## Homo sapiens MACIR – Macrophage immunometabolism regulator [Q96GV9]

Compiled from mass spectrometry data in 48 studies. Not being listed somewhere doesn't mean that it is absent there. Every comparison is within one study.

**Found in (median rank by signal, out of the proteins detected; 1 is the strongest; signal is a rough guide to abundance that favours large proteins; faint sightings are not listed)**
* tumor interstitial fluid — rank 820 of 2200 (1 study)
* iPSC-derived dopaminergic neurons — rank 3300 of 8800 (1 study)
* skin fibroblasts — rank 3400 of 7300 (2 studies)
* A375 cells — rank 3900 of 7900 (2 studies)
* 1321N1 cells — rank 5000 of 11000 (1 study)
* MD55A3 cells — rank 4400 of 7700 (1 study)
* foreskin fibroblasts — rank 5300 of 9000 (1 study)
* MCF7 cells — rank 5300 of 8900 (1 study)
* embryoid bodies — rank 5000 of 7200 (1 study)
* MDA-MB-231 cells — rank 5800 of 9400 (1 study)
* PANC-1 cells — rank 5700 of 8600 (1 study)
* induced pluripotent stem cells — rank 6000 of 9600 (1 study)
* HEK293 cells — rank 6000 of 9300 (2 studies, 5100 to 6900)
* prefrontal cortex — rank 5800 of 8500 (1 study)
* SW480 cells — rank 5800 of 8500 (1 study)
* LNCaP cells — rank 6200 of 8800 (1 study)
* lymphoma cell lines — rank 6300 of 9100 (1 study)
* embryonic stem cells — rank 6400 of 9200 (2 studies, 6200 to 6600)
* prostate cancer cells — rank 6700 of 9600 (1 study)
* SK-MEL-28 cells — rank 7500 of 11000 (1 study)

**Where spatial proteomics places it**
* nucleus (UniProt gives cytoplasm and cell projection) — HEK293 cells

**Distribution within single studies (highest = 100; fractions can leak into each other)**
* SUM185PE cells 100, MDA-MB-453 cells 79, BT-549 cells 77, MDA-MB-468 cells 73, down to HCC1937 cells 44

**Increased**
* embryoid bodies vs iPSCs — embryoid bodies differentiated from human hi12 iPSCs vs human hi12 induced pluripotent stem cells — 1.5x (n=3)
* embryoid body differentiation vs undifferentiated stem cells — embryoid bodies differentiated from human HS980 embryonic stem cells vs human HS980 embryonic stem cells — 2x (n=3)
* 5 µM FRB44 vs untreated — patient-derived GNS166 glioma stem cells cultured as adherent neural stem cell cultures — 1.5x (n=4)
* 5 µM FRB56 vs untreated — patient-derived GNS166 glioma stem cells cultured as adherent neural stem cell cultures — 1.7x (n=4)
* MG132 vs DMSO in complete medium — human HEK293T cells — 2x (n=4)
* MG132 (from 2 h after infection) vs no MG132, in vaccinia virus infection at 12 h — human HFFF-TERT fibroblasts — 2.4x (n=3)
* 8 uM Bortezomib (4 h) vs untreated, proliferative cells — human IMR90 lung fibroblasts — 1.7x (n=4)
* day 14 of neuronal differentiation vs undifferentiated iPSCs — human KOLF2.1J iPSCs differentiated into neurons in culture — 1.7x (n=5)
* day 28 of neuronal differentiation vs undifferentiated iPSCs — human KOLF2.1J iPSCs differentiated into neurons in culture — 2x (n=5)
* long-term estrogen-deprived (LTED) cells in their own estrogen-free medium vs parental cells in normal medium — human MCF7 breast cancer cells — 1.7x (n=3)
* JNJ-64619178 plus indisulam (96 h) vs DMSO — human PSN1 pancreatic cancer cells — 2.5x (n=8)
* day 8 vs day 0 of neuronal induction, 2D culture — human ReNcell neural stem cells differentiated into neurons — 1.6x (n=2)
* day 3 vs day 0 of neuronal induction, 3D culture — human ReNcell neural stem cells differentiated into neurons — 1.7x (n=2)
* day 8 vs day 0 of neuronal induction, 3D culture — human ReNcell neural stem cells differentiated into neurons — 1.5x (n=2)
* day 18 vs day 0 of neuronal induction, 3D culture — human ReNcell neural stem cells differentiated into neurons — 1.4x (n=2)

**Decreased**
* 6 Gy irradiation (48 h) vs untreated, in PBRM1 knockout cells — human 1BR3-hTERT immortalized fibroblasts — 3x (n=2)
* YRDC knockdown vs control knockdown, both in high threonine medium — human GSC456 glioblastoma stem cells — 1.4x (n=4)
* PHD2 and GSTP1 double knockout vs control — human HT29 colorectal cancer cells — 1.5x (n=3)
* day 1 vs day 0 of neuronal differentiation — H9 human embryonic stem cells differentiating into induced neurons by NGN2 induction — 1.9x (n=2)
* day 2 vs day 0 of neuronal differentiation — H9 human embryonic stem cells differentiating into induced neurons by NGN2 induction — 3.2x (n=2)
* day 4 vs day 0 of neuronal differentiation — H9 human embryonic stem cells differentiating into induced neurons by NGN2 induction — 3.9x (n=2)
* day 6 vs day 0 of neuronal differentiation — H9 human embryonic stem cells differentiating into induced neurons by NGN2 induction — 2.8x (n=2); this study has 3 more such comparisons
* day 9 of differentiation vs day 0 iPSCs — human Ff-I01 iPSCs differentiated into hepatocyte-like cells in 2D culture — 2x (n=3)
* day 11 of differentiation vs day 0 iPSCs — human Ff-I01 iPSCs differentiated into hepatocyte-like cells in 2D culture — 2x (n=3)
* day 13 of differentiation vs day 0 iPSCs — human Ff-I01 iPSCs differentiated into hepatocyte-like cells in 2D culture — 1.9x (n=3)
* compound T (48 h) vs DMSO — human LNCaP cells — 2.5x (n=3)
* YKL-06-102 (24 h) vs DMSO — human MM.1S multiple myeloma cells — 1.4x (n=2)
* E14 (1 µM, 18 h) vs DMSO — human MM.1S multiple myeloma cells — 2.3x (n=4)
* compound T (48 h) vs DMSO — human NCI-H660 cells — 1.5x (n=3)
* compound T (48 h) vs DMSO — human PC3 cells — 2x (n=3)
* SW620 vs SW480 cells — human SW620 colorectal adenocarcinoma cells vs human SW480 colorectal adenocarcinoma cells — 1.4x (n=3)
* 1 nM R1881 for 14 h vs DMSO — human VCaP prostate cancer cells after 2 days in hormone-deprived medium — 1.9x (n=3)
* 1 nM R1881 for 28 h vs DMSO — human VCaP prostate cancer cells after 2 days in hormone-deprived medium — 2.1x (n=3)

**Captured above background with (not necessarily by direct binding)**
* MOF 3KR pull-down vs empty vector — anti-HA pull-downs from human HEK293F cells transfected with MOF constructs — quantified only in MOF 3KR (n=3)

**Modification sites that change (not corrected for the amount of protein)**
* S167 phosphorylation (Q96GV9): MRTX1257 (24 h) vs DMSO — human NCI-H358 lung cancer cells — 1.4x lower (n=4)
* S167 phosphorylation (Q96GV9): cisplatin for 24 h vs untreated, V5-CT45 cells — human OVCAR5 ovarian cancer cells — 2.7x lower (n=4)
* S167 phosphorylation (Q96GV9): DYRK1B-SFB overexpression (doxycycline, 36 h) vs DYRK1B control line — human RPE1 epithelial cells — 1.7x higher (n=2)
* S167 phosphorylation (Q96GV9): kinase-dead DYRK1A(K188R)-SFB vs wild-type DYRK1A-SFB overexpression — human RPE-1 retinal pigment epithelial cells — 1.8x higher (n=4)
* S25 phosphorylation (Q96GV9): hypoxia and glucose deprivation vs normoxia and glucose-replete — human 5637 bladder cancer cells — 2.6x lower (n=3)
* S25 phosphorylation (Q96GV9): orthochromatic stage vs polychromatophilic stage — FACS-sorted erythroid cells from in vitro differentiation of human CD34+ hematopoietic stem and progenitor cells — 2.7x lower (n=4)
* S25 phosphorylation (Q96GV9): MRTX1257 (24 h) vs DMSO — human NCI-H358 lung cancer cells — 1.9x lower (n=4)
* S25 phosphorylation (Q96GV9): Salmonella infection (30 min) vs uninfected — human HCT116 cells — 2.1x lower (n=3)
* S25 phosphorylation (Q96GV9): Salmonella infection (2 h) vs uninfected — human HCT116 cells — 2.5x lower (n=3)
* S25 phosphorylation (Q96GV9): MRTX1257 (24 h) vs DMSO — human MIA PaCa-2 pancreatic cancer cells — 1.5x lower (n=4)
* S25 phosphorylation (Q96GV9): DYRK1B-SFB overexpression (doxycycline, 36 h) vs DYRK1B control line — human RPE1 epithelial cells — 2.8x lower (n=2)
* S25 phosphorylation (Q96GV9): DYRK1A(WT)-SFB overexpression vs parental — human RPE-1 retinal pigment epithelial cells — 3.7x lower (n=4)
* S25 phosphorylation (Q96GV9): kinase-dead DYRK1A(K188R)-SFB vs wild-type DYRK1A-SFB overexpression — human RPE-1 retinal pigment epithelial cells — 4.4x higher (n=4)
* S25 phosphorylation (Q96GV9): 10 µM ALGERNON (72 h) vs untreated — human U251 glioblastoma cells — 1.9x higher (n=4)
* S42 phosphorylation (Q96GV9): copanlisib plus subasumstat (24 h) vs vehicle control (24 h) — human pancreatic ductal adenocarcinoma cells — 1.7x lower (n=3)